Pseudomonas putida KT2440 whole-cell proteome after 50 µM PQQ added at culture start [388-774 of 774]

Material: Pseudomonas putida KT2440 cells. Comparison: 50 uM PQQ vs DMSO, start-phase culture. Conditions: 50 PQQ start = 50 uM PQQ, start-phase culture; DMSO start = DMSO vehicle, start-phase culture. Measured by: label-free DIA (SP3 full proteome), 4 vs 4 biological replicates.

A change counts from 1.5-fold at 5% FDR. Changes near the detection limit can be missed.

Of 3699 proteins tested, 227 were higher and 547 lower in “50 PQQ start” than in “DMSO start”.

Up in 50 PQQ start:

| gene | name | fold |
| --- | --- | --- |
| fdoG | Formate dehydrogenase-O major subunit | 1.5x |
| PP_0804 | Protein secretion ABC efflux system, permease and ATP-binding protein | 1.5x |
| gcvP1 | Glycine dehydrogenase (decarboxylating) 1 | 1.5x |
| ydcP | Peptidase | 1.5x |
| PP_2669 | Outer membrane protein | 1.5x |
| PP_1112 | MFS transporter | 1.5x |
| PP_3106 | Gp5/Type VI secretion system Vgr protein OB-fold domain-containing protein | 1.5x |
| PP_3259 | Acyl-CoA dehydrogenase-related protein | 1.5x |
| PP_3964 | Transposase | 1.5x |
| PP_1451 | L,D-transpeptidase catalytic domain-containing protein | 1.5x |
| PP_0639 | DUF4276 family protein | 1.5x |
| PP_3560 | Transcriptional regulator, LysR family | 1.5x |
| creA | Creatinase | 1.5x |
| PP_0183 | Glutathione S-transferase | 1.5x |
| PP_3088 | ImpA N-terminal domain-containing protein | 1.5x |
| PP_1582 | Uncharacterized protein | 1.5x |
| PP_3388 | Toxin VasX N-terminal region domain-containing protein | 1.5x |
| PP_4839 | Iron-regulated membrane protein | 1.5x |
| PP_4950 | Metalloprotease TldD/E C-terminal domain-containing protein | 1.5x |
| PP_3455 | Multidrug efflux RND membrane fusion protein | 1.5x |
| plsY | Glycerol-3-phosphate acyltransferase | 1.5x |
| PP_1120 | LysR family transcriptional regulator | 1.5x |
| ccoP-I | Cbb3-type cytochrome c oxidase subunit | 1.5x |
| yihS | Aldose-ketose isomerase | 1.5x |
| mexB | Efflux pump membrane transporter | 1.5x |
| proC | Pyrroline-5-carboxylate reductase | 1.5x |
| PP_2310 | Methyl-accepting chemotaxis transducer | 1.5x |
| PP_0716 | HlyD family secretion protein | 1.5x |
| PP_5641 | Uncharacterized protein | 1.5x |
| PP_3555 | Transmembrane sensor | 1.5x |
| PP_4328 | Flagellar hook-length control protein-like C-terminal domain-containing protein | 1.5x |
| rpsQ | Small ribosomal subunit protein uS17 | 1.5x |
| nikA | Nickel ABC transporter periplasmic binding protein | 1.5x |
| PP_3909 | Uncharacterized protein | 1.5x |
| dmoA-II | Dimethyl-sulfide monooxygenase | 1.5x |
| PP_4396 | Flagellar biosynthesis protein FlgN | 1.5x |
| PP_1892 | Dehydrogenase | 1.5x |
| crp | DNA-binding transcriptional dual regulator | 1.5x |
| PP_5195 | Iron ABC transporter, permease protein | 1.5x |
| PP_1788 | Uncharacterized protein | 1.5x |

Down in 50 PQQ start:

| gene name | protein name | fold |
| --- | --- | --- |
| PP_0521 | Solute-binding protein family 3/N-terminal domain-containing protein | 2.4x |
| prpE | Propionyl-CoA synthetase | 2.4x |
| PP_3812 | Lipase | 2.4x |
| PP_3975 | RidA family protein | 2.4x |
| PP_2093 | NasT | 2.4x |
| dctA-III | C4-dicarboxylate transport protein | 2.3x |
| PP_0308 | Dipeptidase | 2.3x |
| PP_4196 | Translation initiation factor 2 | 2.3x |
| PP_2934 | Dienelactone hydrolase | 2.3x |
| betA-I | Choline dehydrogenase | 2.3x |
| PP_5685 | Uncharacterized protein | 2.3x |
| PP_4593 | DUF465 domain-containing protein | 2.3x |
| PP_0741 | DUF1722 domain-containing protein | 2.3x |
| nudL | NUDIX hydrolase with low 3-phosphohydroxypyruvate phosphatase activity | 2.3x |
| PP_5393 | Metal-binding chaperone | 2.3x |
| PP_3444 | Glyoxalase family protein | 2.3x |
| kdsA1 | 2-dehydro-3-deoxyphosphooctonate aldolase 1 | 2.3x |
| fnrC | Transcriptional regulator with 4Fe-4S cluster Crp/Fnr family | 2.3x |
| mccA | Methylcrotonyl-CoA carboxylase biotin-containing subunit alpha | 2.3x |
| PP_2296 | MarR family transcriptional regulator | 2.3x |
| ybaO | LRP-like transcriptional regulator | 2.3x |
| PP_0546 | Sigma-54 dependent transcriptional regulator | 2.3x |
| copA-II | Copper resistance protein A | 2.3x |
| oruR | Transcriptional regulator, ornithine utilization | 2.3x |
| sbp-I | Sulfate ABC transporter | 2.3x |
| rimP | Ribosome maturation factor RimP | 2.3x |
| PP_3156 | Universal stress protein family | 2.3x |
| PP_0076 | Choline betaine-binding protein | 2.3x |
| msrP | Protein-methionine-sulfoxide reductase catalytic subunit MsrP | 2.3x |
| leuB | 3-isopropylmalate dehydrogenase | 2.3x |
| PP_2215 | Acetyl-CoA acetyltransferase | 2.3x |
| PP_0536 | Hemerythrin-like domain-containing protein | 2.3x |
| modA | Molybdate-binding periplasmic protein | 2.3x |
| plpB | NLPA lipoprotein | 2.3x |
| PP_2197 | Lipoprotein | 2.3x |
| arsR1 | Arsenic resistance transcriptional regulator ArsR1 | 2.3x |
| PP_0134 | BON domain-containing protein | 2.3x |
| livK | Branched-chain amino acids ABC transporter-periplasmic leucine binding subunit | 2.2x |
| rpmF | Large ribosomal subunit protein bL32 | 2.2x |
| rbsK | Ribokinase | 2.2x |
| fpvA | Outer membrane ferripyoverdine receptor FpvA, TonB-dependent | 2.2x |
| lptA | Lipopolysaccharide export system protein LptA | 2.2x |
| PP_5652 | SMI1/KNR4 family protein | 2.2x |
| PP_1686 | Glutathione peroxidase | 2.2x |
| PP_0544 | Ethanolamine transporter | 2.2x |
| PP_0541 | Acetyltransferase, GNAT family | 2.2x |
| paaJ | 3-oxoadipyl-CoA thiolase | 2.2x |
| PP_1163 | Oxidoreductase, FAD-binding | 2.2x |
| PP_0064 | Uncharacterized protein | 2.2x |
| trxB | Thioredoxin reductase | 2.2x |
| PP_4814 | ATP-dependent protease La domain protein | 2.2x |
| PP_4881 | Iron ABC transporter, periplasmic iron-binding protein | 2.2x |
| dctA | C4-dicarboxylate transport protein | 2.2x |
| PP_2686 | Transglutaminase-like superfamily domain protein | 2.2x |
| PP_5517 | Phage protein | 2.2x |
| bglX | Periplasmic beta-D-glucoside glucohydrolase | 2.2x |
| moaE | Molybdopterin synthase catalytic subunit | 2.2x |
| allA | Ureidoglycolate lyase | 2.2x |
| ohr | Organic hydroperoxide resistance protein | 2.2x |
| tsaA | Thioredoxin peroxidase | 2.1x |
| ndk | Nucleoside diphosphate kinase | 2.1x |
| urtE | Urea ABC transporter, ATP-binding protein | 2.1x |
| mcoA | Mn(II) copper oxidase A | 2.1x |
| rbsB | Ribose ABC transporter, periplasmic ribose-binding subunit | 2.1x |
| dppA-IV | Periplasmic dipeptide transport protein | 2.1x |
| qmcA | Membrane protease family, stomatin | 2.1x |
| kdsC | 3-deoxy-D-manno-octulosonate 8-phosphate phosphatase KdsC | 2.1x |
| gcvH1 | Glycine cleavage system H protein 1 | 2.1x |
| PP_1430 | Probable periplasmic serine endoprotease DegP-like | 2.1x |
| PP_1510 | Carboxyvinyl-carboxyphosphonate phosphorylmutase | 2.1x |
| PP_2706 | Uncharacterized protein | 2.1x |
| PP_1487 | Tellurite resistance TerB family protein | 2.1x |
| pvdN | Pyoverdine biosynthesis related protein | 2.1x |
| PP_0181 | TIGR02647 family protein | 2.1x |
| elaA | Acyltransferase | 2.1x |
| PP_4776 | AsnC family transcriptional regulator | 2.1x |
| PP_2500 | Plasmid stabilization protein | 2.1x |
| fadBA | 3-hydroxyacyl-CoA dehydrogenase type-2 | 2.1x |
| msrC | Free methionine-(R)-sulfoxide reductase | 2.1x |
| PP_5209 | Flagellar protein FliL | 2.1x |
| ureB | Urease subunit beta | 2.1x |
| PP_5633 | Uncharacterized protein | 2.1x |
| PP_4063 | Long-chain-fatty-acid-CoA ligase | 2.1x |
| PP_3562 | Cell wall hydrolase SleB domain-containing protein | 2.1x |
| PP_0153 | DUF1127 domain-containing protein | 2.1x |
| PP_2484 | Transcriptional regulator, ArsR family | 2.1x |
| PP_3237 | Universal stress protein family | 2.1x |
| PP_1184 | Dienelactone hydrolase family protein | 2x |
| dut | Deoxyuridine 5'-triphosphate nucleotidohydrolase | 2x |
| PP_2709 | Long-chain-fatty-acid--CoA ligase | 2x |
| sad-I | NAD+-dependent succinate semialdehyde dehydrogenase | 2x |
| rpe | Ribulose-phosphate 3-epimerase | 2x |
| moeA | Molybdopterin molybdenumtransferase | 2x |
| PP_0993 | DUF2282 domain-containing protein | 2x |
| speC | Ornithine decarboxylase | 2x |
| PP_2094 | Nitrate-binding protein NasS | 2x |
| PP_5112 | Processin peptidase | 2x |
| PP_3307 | Termination factor Rho | 2x |
| purT | Formate-dependent phosphoribosylglycinamide formyltransferase | 2x |
| PP_2132 | Universal stress protein | 2x |
| PP_4504 | LTXXQ domain protein | 2x |
| PP_3288 | Universal stress protein family | 2x |
| pdxH | Pyridoxine/pyridoxamine 5'-phosphate oxidase | 2x |
| bioH | Pimeloyl-[acp] methyl ester esterase | 2x |
| PP_1062 | MutT/nudix family protein | 2x |
| PP_2753 | Branched-chain amino acid ABC transporter, ATP-binding protein | 2x |
| acd | Short-chain acyl-CoA dehydrogenase | 2x |
| PP_3504 | DUF1652 domain-containing protein | 2x |
| PP_1269 | Universal stress protein family | 2x |
| queE | 7-carboxy-7-deazaguanine synthase | 2x |
| yigI | Thioesterase domain-containing protein | 2x |
| PP_4969 | DUF1090 domain-containing protein | 2x |
| ydcS | Polyamine ABC transporter, periplasmic polyamine-binding protein | 2x |
| PP_2240 | ABC efflux transporter, permease/ATP-binding protein | 2x |
| PP_2181 | Transcriptional regulator, Cro/CI family | 2x |
| PP_2003 | Lipoprotein | 2x |
| PP_5024 | Amino acid ABC transporter, periplasmic amino acid-binding protein | 2x |
| PP_3598 | Peptidase C26 | 2x |
| PP_2007 | p-47-related protein | 2x |
| fliY | Periplasmic cystine-binding protein | 2x |
| PP_0052 | Beta-lactamase domain protein, putative hydrolase | 2x |
| benK | Benzoate MFS transporter | 2x |
| ppiA | Peptidyl-prolyl cis-trans isomerase | 1.9x |
| PP_3212 | Rieske 2Fe-2S family protein | 1.9x |
| PP_4689 | Heme/hemin ABC transporter, periplasmic heme/hemin-binding protein | 1.9x |
| PP_2147 | Peptidoglycan-binding protein CsiV | 1.9x |
| PP_5267 | Cytochrome c5 | 1.9x |
| nfxB | HTH-type transcriptional regulator nfxB | 1.9x |
| algF | Alginate biosynthesis protein AlgF | 1.9x |
| PP_1738 | Serine/threonine protein kinase | 1.9x |
| PP_3213 | ABC transporter, periplasmic binding component-related protein | 1.9x |
| PP_4914 | Phytase-like protein | 1.9x |
| PP_0057 | Major facilitator family transporter | 1.9x |
| kdpE | Two-component system DNA-binding response activator KdpE | 1.9x |
| PP_2018 | BNR domain protein | 1.9x |
| mqo3 | Probable malate:quinone oxidoreductase 3 | 1.9x |
| PP_1126 | Hydrolase | 1.9x |
| PP_5382 | Exported protein | 1.9x |
| amtB | Ammonium transporter | 1.9x |
| nicB | Nicotinate dehydrogenase subunit B | 1.9x |
| PP_0505 | DUF3299 domain-containing protein | 1.9x |
| PP_2481 | ABM domain-containing protein | 1.9x |
| cobP | Bifunctional adenosylcobalamin biosynthesis protein | 1.9x |
| PP_3924 | SCP2 domain-containing protein | 1.9x |
| tpm | Thiopurine S-methyltransferase | 1.9x |
| PP_5489 | Uncharacterized protein | 1.9x |
| gbcB | Glycine-betaine dioxygenase subunit | 1.9x |
| dppA-III | Dipeptide ABC transporter-periplasmic binding protein | 1.9x |
| PP_2306 | Lipoprotein | 1.9x |
| ydfG | 3-hydroxy acid dehydrogenase, NADP-dependent / malonic semialdehyde reductase | 1.9x |
| PP_0088 | Alkanal monooxygenase | 1.9x |
| PP_4785 | Sel1 repeat family protein | 1.9x |
| PP_3612 | TonB-dependent receptor | 1.9x |
| PP_2201 | Hydrolase, alpha/beta fold family | 1.9x |
| PP_0413 | Polyamine ABC transporter, permease protein | 1.9x |
| PP_4513 | Selenoprotein | 1.9x |
| peaD | Quinohemoprotein amine dehydrogenase, beta subunit | 1.9x |
| yciI | Enzyme | 1.9x |
| PP_2422 | Carboxymuconolactone decarboxylase-like domain-containing protein | 1.9x |
| PP_5160 | DUF2059 domain-containing protein | 1.9x |
| mucB | Sigma factor AlgU regulatory protein MucB | 1.9x |
| rfbA | Glucose-1-phosphate thymidylyltransferase | 1.8x |
| nudJ | Phosphatase NudJ | 1.8x |
| braD | High-affinity branched-chain amino acid transport system permease protein BraD | 1.8x |
| PP_1794 | DUF4214 domain-containing protein | 1.8x |
| PP_0861 | Outer membrane ferric siderophore receptor | 1.8x |
| apt | Adenine phosphoribosyltransferase | 1.8x |
| PP_1454 | Gamma carbonic anhydrase family protein | 1.8x |
| PP_1268 | HtrA suppressor protein sohA | 1.8x |
| PP_1518 | DUF4197 domain-containing protein | 1.8x |
| PP_4268 | Nucleoid-associated protein PP_4268 | 1.8x |
| astB | N-succinylarginine dihydrolase | 1.8x |
| PP_3995 | Sulfurtransferase complex subunit TusB | 1.8x |
| gcvH2 | Glycine cleavage system H protein 2 | 1.8x |
| PP_1927 | Arsenical resistance protein ArsH | 1.8x |
| Nuh | Ribonucleoside hydrolase | 1.8x |
| PP_0676 | Transcription elongation factor | 1.8x |
| fdhD | Sulfur carrier protein FdhD | 1.8x |
| PP_1659 | Cytochrome C | 1.8x |
| PP_2203 | Metal-binding protein | 1.8x |
| ihfB | Integration host factor subunit beta | 1.8x |
| PP_2138 | DUF1653 domain-containing protein | 1.8x |
| PP_0355 | Response regulator | 1.8x |
| PP_0747 | Hypoxanthine-guanine phosphoribosyltransferase | 1.8x |
| PP_3547 | NAD(P)-binding oxidoreductase with NAD(P)-binding Rossmann-fold domain | 1.8x |
| dsbA | Thiol:disulfide interchange protein | 1.8x |
| PP_3822 | Cytochrome c family protein | 1.8x |
| dadX | Alanine racemase, catabolic | 1.8x |
| PP_2461 | Transcriptional regulator | 1.8x |
| hyuC | N-carbamoyl-beta-alanine amidohydrolase/allantoine amidohydrolase 2 | 1.8x |
| pcaC | 4-carboxymuconolactone decarboxylase | 1.8x |
| dcd | dCTP deaminase | 1.8x |
| PP_4293 | Nucleoside-specific outer membrane channel protein Tsx | 1.8x |
| catC | Muconolactone Delta-isomerase | 1.8x |
| ycfJ | Regulator of flagellation | 1.8x |
| PP_4310 | Hydantoin racemase | 1.8x |
| PP_4555 | YCII-related domain-containing protein | 1.8x |
| gbcA | Glycine-betaine dioxygenase subunit | 1.8x |
| orn | Oligoribonuclease | 1.8x |
| PP_3078 | ABC transporter, periplasmic binding protein | 1.8x |
| PP_0285 | Probable Fe(2+)-trafficking protein | 1.8x |
| rnd | Ribonuclease D | 1.8x |
| ispB | Octaprenyl diphosphate synthase | 1.8x |
| dnaN | Beta sliding clamp | 1.8x |
| PP_2032 | ATPase | 1.8x |
| benA | Benzoate 1,2-dioxygenase subunit alpha | 1.8x |
| PP_3155 | Outer membrane ferric siderophore receptor | 1.8x |
| PP_2097 | Sensory box protein | 1.8x |
| PP_5399 | Uncharacterized protein | 1.8x |
| PP_5221 | UPF0178 protein PP_5221 | 1.8x |
| PP_3622 | Isoquinoline 1-oxidoreductase, beta subunit | 1.7x |
| PP_4556 | SnoaL-like domain-containing protein | 1.7x |
| actP-I | Acetate permease | 1.7x |
| PP_3290 | Universal stress protein family | 1.7x |
| tsaB | tRNA threonylcarbamoyladenosine biosynthesis protein TsaB | 1.7x |
| PP_5724 | Gamma-glutamylcyclotransferase AIG2-like domain-containing protein | 1.7x |
| fur | Ferric uptake regulation protein | 1.7x |
| PP_1901 | UPF0434 protein PP_1901 | 1.7x |
| PP_2233 | Hydrolase, isochorismatase family | 1.7x |
| PP_5609 | Peptide synthetase | 1.7x |
| PP_2713 | DNA-binding response regulator | 1.7x |
| sfnA | Acyl-CoA dehydrogenase/oxidase family protein | 1.7x |
| PP_4229 | DUF1851 domain-containing protein | 1.7x |
| PP_2424 | RNA 2',3'-cyclic phosphodiesterase | 1.7x |
| dgcA | Dimethylglycine dehydrogenase subunit | 1.7x |
| ureA | Urease subunit gamma | 1.7x |
| def1 | Peptide deformylase 1 | 1.7x |
| PP_2361 | Chaperone protein | 1.7x |
| PP_2708 | Thermostable hemolysin | 1.7x |
| PP_0122 | DUF2782 domain-containing protein | 1.7x |
| PP_2175 | 3-oxoacyl-(Acyl-carrier-protein) reductase | 1.7x |
| PP_2507 | Oxidoreductase, short-chain dehydrogenase/reductase family | 1.7x |
| PP_2326 | Universal stress protein | 1.7x |
| PP_0797 | DUF2383 domain-containing protein | 1.7x |
| PP_3238 | Transcriptional regulator PyrR | 1.7x |
| PP_5703 | Type 3 effector HopPmaJ | 1.7x |
| PP_0312 | Electron transfer flavoprotein, alpha subunit | 1.7x |
| PP_1795 | Uncharacterized protein | 1.7x |
| PP_0120 | High-affinity zinc uptake system protein ZnuA | 1.7x |
| PP_2907 | DNA-binding response regulator | 1.7x |
| PP_5292 | Catabolite repression control protein | 1.7x |
| ligC | 4-carboxy-2-hydroxymuconate-6-semialdehyde dehydrogenase | 1.7x |
| arcC | Carbamate kinase | 1.7x |
| PP_0614 | N-carbamoyl-beta-alanine amidohydrolase/allantoine amidohydrolase 1 | 1.7x |
| PP_4151 | Excisionase domain protein | 1.7x |
| yhdZ | Amino acid ABC transporter-ATP-binding subunit | 1.7x |
| flgA | Flagella basal body P-ring formation protein FlgA | 1.7x |
| PP_0050 | Integral membrane-like protein | 1.7x |
| hisE | Phosphoribosyl-ATP pyrophosphatase | 1.7x |
| PP_2462 | Lipoprotein | 1.7x |
| mnaT | L-amino acid N-acyltransferase | 1.7x |
| PP_3624 | Solute-binding protein family 3/N-terminal domain-containing protein | 1.7x |
| phoP | Two component system DNA-binding transcriptional dual regulator | 1.7x |
| PP_3214 | Nucleoside-binding outer membrane protein | 1.7x |
| PP_5591 | Uncharacterized protein | 1.6x |
| ureC | Urease subunit alpha | 1.6x |
| secB | Protein-export protein SecB | 1.6x |
| murE | UDP-N-acetylmuramoyl-L-alanyl-D-glutamate--2,6-diaminopimelate ligase | 1.6x |
| PP_1946 | Oxidoreductase, short chain dehydrogenase/reductase family | 1.6x |
| hisF | Imidazole glycerol phosphate synthase subunit HisF | 1.6x |
| PP_1756 | DUF2059 domain-containing protein | 1.6x |
| tusD | Sulfur transfer protein complex, TusD subunit | 1.6x |
| catA-II | catechol 1,2-dioxygenase | 1.6x |
| PP_3294 | Universal stress protein family | 1.6x |
| dtd | D-aminoacyl-tRNA deacylase | 1.6x |
| PP_3209 | Isoxanthopterin deaminase | 1.6x |
| PP_3137 | Glycosyl transferase, group 2 family protein | 1.6x |
| rlmB | 23S rRNA (guanosine-2'-O-)-methyltransferase RlmB | 1.6x |
| PP_1661 | Dehydrogenase subunit | 1.6x |
| copR-II | Transcriptional activator protein | 1.6x |
| PP_0891 | Lipid/polyisoprenoid-binding YceI-like domain-containing protein | 1.6x |
| hisQ | Histidine / lysine / arginine / ornithine ABC transporter-permease subunit | 1.6x |
| PP_0750 | Aminopeptidase | 1.6x |
| PP_0202 | CBS domain-containing protein | 1.6x |
| yafJ | Amidotransferase | 1.6x |
| PP_5550 | DUF4325 domain-containing protein | 1.6x |
| yhdX | Amino acid ABC transporter-permease subunit | 1.6x |
| nudF | ADP-ribose pyrophosphatase | 1.6x |
| cbcX | Choline / betaine / carnitine ABC transporter-substrate binding protein | 1.6x |
| benD | 1,6-dihydroxycyclohexa-2,4-diene-1-carboxylate dehydrogenase | 1.6x |
| PP_2121 | Lipoprotein | 1.6x |
| ohrR | Organic hydroperoxide resistance transcriptional regulator | 1.6x |
| PP_2744 | Ribose-phosphate pyrophosphokinase family protein | 1.6x |
| fdxA | Ferredoxin 1 | 1.6x |
| PP_4523 | Agmatinase | 1.6x |
| PP_2884 | XRE family transcriptional regulator | 1.6x |
| caiX | Carnitine uptake ABC transporter, periplasmic component | 1.6x |
| PP_4319 | Lipoprotein | 1.6x |
| PP_3207 | Cyclase | 1.6x |
| aacs | Acetoacetyl-coenzyme A synthetase | 1.6x |
| cpoB | Cell division coordinator CpoB | 1.6x |
| fpr-II | ferredoxin--NADP(+) reductase | 1.6x |
| PP_0023 | Uncharacterized protein | 1.6x |
| PP_3629 | PhnB-like domain-containing protein | 1.6x |
| iscX | Donor of Fe2+ and regulator of cysteine desulfurase activity | 1.6x |
| agmR | Glycerol metabolism activator | 1.6x |
| gltK | Glutamate / aspartate ABC transporter-permease subunit | 1.6x |
| potF-I | Putrescine-binding periplasmic protein | 1.6x |
| PP_0350 | Outer membrane ferrichrome-iron receptor | 1.6x |
| PP_1352 | Nucleotide-binding protein PP_1352 | 1.6x |
| PP_0299 | Uncharacterized protein | 1.6x |
| PP_4957 | Helix-turn-helix domain-containing protein | 1.6x |
| tesA | Acyl-CoA thioesterase I/protease I/lysophospholipase L1 | 1.6x |
| kdsA2 | 2-dehydro-3-deoxyphosphooctonate aldolase 2 | 1.6x |
| PP_3007 | DUF3455 domain-containing protein | 1.6x |
| PP_1600 | Skp-like protein | 1.6x |
| PP_0414 | Polyamine ABC transporter, permease protein | 1.6x |
| trhO | tRNA uridine(34) hydroxylase | 1.6x |
| PP_4515 | Transcriptional regulator, MarR family | 1.6x |
| phoQ | histidine kinase | 1.6x |
| pqqD1 | PqqA binding protein 1 | 1.6x |
| cyaY | Iron-sulfur cluster assembly protein CyaY | 1.6x |
| PP_1466 | Long-chain acyl-CoA thioester hydrolase family protein | 1.6x |
| amgK | N-acetylmuramate/N-acetylglucosamine kinase | 1.6x |
| PP_4178 | Dienelactone hydrolase family protein | 1.5x |
| yhaV | Toxin endoribonuclease of toxin antitoxin system SohB(PrlF)-YhaV | 1.5x |
| puuE | Allantoinase | 1.5x |
| PP_5105 | Sulfur carrier protein ThiS | 1.5x |
| ppgL | L-alpha-hydroxyglutaric acid gamma-lactonase | 1.5x |
| PP_3757 | Chemotaxis protein CheY | 1.5x |
| PP_2347 | DNA-binding response regulator | 1.5x |
| PP_2144 | Transcriptional regulator, TetR family | 1.5x |
| oguA | Hydroxydechloroatrazine ethylaminohydrolase | 1.5x |
| hisH | Imidazole glycerol phosphate synthase subunit HisH | 1.5x |
| PP_0629 | Cobalt transport protein CbiM | 1.5x |
| coaD | Phosphopantetheine adenylyltransferase | 1.5x |
| PP_4315 | Enzyme | 1.5x |
| PP_2099 | DUF469 domain-containing protein | 1.5x |
| oprH | Outer membrane protein H1 | 1.5x |
| PP_3421 | histidine kinase | 1.5x |
| hupB | DNA binding regulator, beta subunit B | 1.5x |
| PP_2625 | Type VI secretion system-associated protein TagO | 1.5x |
| algQ | Transcriptional regulatory protein AlgQ | 1.5x |
| yjdM | Alkylphosphonate utilization protein | 1.5x |
| gudP | Glucarate transporter | 1.5x |
| PP_3762 | Response regulator | 1.5x |
| PP_1397 | Uncharacterized protein | 1.5x |
| ansB | Glutaminase-asparaginase | 1.5x |
| PP_3665 | AraC family transcriptional regulator | 1.5x |
| pyrR | Pyrimidine operon regulatory protein/uracil phosphoribosyltransferase | 1.5x |
| glcD | Glycolate oxidase, putative FAD-linked subunit | 1.5x |
| PP_4247 | Exonuclease | 1.5x |
| PP_1543 | Phage protein | 1.5x |
| PP_0742 | Renalase | 1.5x |
| gstB | Glutathione S-transferase reducing arsenate to arsenite | 1.5x |
| groES | Co-chaperonin GroES | 1.5x |
| hutU | Urocanate hydratase | 1.5x |